MVK, Isoform of A0A5F5PNU8, Mevalonate kinase, Equus caballus

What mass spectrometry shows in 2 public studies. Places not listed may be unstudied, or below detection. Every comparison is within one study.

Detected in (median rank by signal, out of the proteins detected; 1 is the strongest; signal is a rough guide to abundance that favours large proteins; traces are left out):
left atrium [rank 1600 of 3100 (1 study)]
left ventricle [rank 1500 of 2700 (1 study)]
myofibroblasts [rank 2000 of 3200 (1 study)]
right atrium [rank 2000 of 3000 (1 study)]